WASH complex subunit 1 (washc1), Danio rerio [A4IG59]

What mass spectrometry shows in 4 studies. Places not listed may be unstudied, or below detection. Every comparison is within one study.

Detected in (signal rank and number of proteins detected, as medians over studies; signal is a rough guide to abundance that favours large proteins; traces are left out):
• brain — rank 320 of 800 (1 study)
• retina — rank 650 of 1300 (1 study)
• liver — rank 3300 of 5200 (1 study)
• embryo — rank 4900 of 7700 (1 study)